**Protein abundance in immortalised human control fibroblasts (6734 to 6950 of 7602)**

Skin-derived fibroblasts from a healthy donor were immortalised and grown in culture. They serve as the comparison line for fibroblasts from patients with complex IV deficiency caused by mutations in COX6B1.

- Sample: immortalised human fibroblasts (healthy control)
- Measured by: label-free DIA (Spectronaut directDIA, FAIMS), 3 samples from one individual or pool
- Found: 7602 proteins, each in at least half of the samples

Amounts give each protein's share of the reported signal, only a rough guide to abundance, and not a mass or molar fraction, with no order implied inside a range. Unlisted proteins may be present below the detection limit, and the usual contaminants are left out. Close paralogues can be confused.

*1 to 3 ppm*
- ACAD10
- ADAM19
- ADAMTS2
- ADAT3
- ADGRA2
- AEBP2
- ALS2
- AMD1
- ANKH
- ANKRD11
- ANKRD26
- AOX1
- AP5S1
- AP5Z1
- AREL1
- ARHGAP24
- ARHGAP39
- ARHGAP42
- ARHGDIB
- ARL14EP
- ARMCX4
- ARMCX6
- ARRB1
- ARSK
- ASB1
- ASDURF
- ATXN7
- AZI2
- B4GALT2
- B9D2
- BACE1
- BICD1
- BLOC1S5
- BMP1
- BNC2
- BTBD2
- C1orf159
- CALHM2
- CASC3
- CCDC61
- CCDC77
- CCDC91
- CCNDBP1
- CCP110
- CD302
- CDT1
- CEP128
- CEP20
- CES2
- CFAP36
- CFAP97
- CHEK2
- COL5A3
- COQ8A
- CRAMP1
- CUEDC2
- DCAF5
- DENND4A
- DEPDC1
- DGCR6L
- DIP2C
- DIS3L
- DMXL2
- DNAJC14
- DOCK2
- DSEL
- DYNC2I2
- EEPD1
- ENTPD4
- EPB41L3
- EPHA4
- ERVK3-1
- ETNK1
- FAM76A
- FBXO4
- FHIP1B
- GALK2
- GALT
- GGNBP2
- GLRX2
- GSE1
- HASPIN
- IFT46
- INAFM2
- INO80D
- IQSEC2
- IRF7
- JADE2
- JAK2
- KBTBD4
- KBTBD6
- KCMF1
- KCNAB2
- KDELR2
- KIF16B
- KIF18A
- KLHL15
- KYAT1
- L3HYPDH
- LGR4
- LIN52
- LRRC1
- MACIR
- MAP3K3
- MFSD12
- MIER2
- MLLT3
- MLLT6
- MOCS1
- MON1A
- MRS2
- MTMR12
- MYO10
- N4BP1
- NAGPA
- NEK1
- NEO1
- NFX1
- NLGN2
- NOPCHAP1
- NPEPL1
- NUDT8
- OPHN1
- OXSM
- PBLD
- PBX1
- PCDHGA11
- PCGF1
- PEG10
- PEX26
- PGAP6
- PIBF1
- PIGN
- PIGW
- PIK3CA
- PLAAT3
- PLEKHA1
- PLEKHA4
- PLEKHG3
- PLEKHG4
- PLEKHM2
- PLPP6
- PPTC7
- PRDM15
- PRXL2A
- PTGS2
- PTP4A1
- PTPN21
- R3HDM1
- RARA
- RBM41
- RC3H1
- RDH10
- RFXANK
- RFXAP
- RIN3
- RNF31
- RPS6KB2
- RTN2
- RXYLT1
- SAP30L
- SASS6
- SCAND1
- SCRN2
- SENP5
- SENP6
- SENP7
- SH2B1
- SH3PXD2A
- SINHCAF
- SLC27A3
- SLC4A4
- SNX21
- SOD3
- SREBF1
- SS18L2
- ST3GAL2
- STRIP2
- TAF11
- TANGO6
- TANK
- TARBP1
- TCEA2
- TENT5A
- TERF1
- THEM4
- THNSL1
- TLK1
- TMEM141
- TMEM200A
- TMEM219
- TMEM62
- TMEM9
- TMEM94
- TNRC18
- TRMT10A
- TSPAN10
- TSPYL4
- TTC5
- UBAC1
- UPRT
- USP18
- UST
- WDFY2
- WDR7
- WDR73
- WDR83
- ZC3H8
- ZCCHC7
- ZEB1
- ZFHX4
- ZNF131
- ZNF146
- ZNF362
- ZNF580
- ZNF746/ZNF783/ZNF767P
- ZRSR2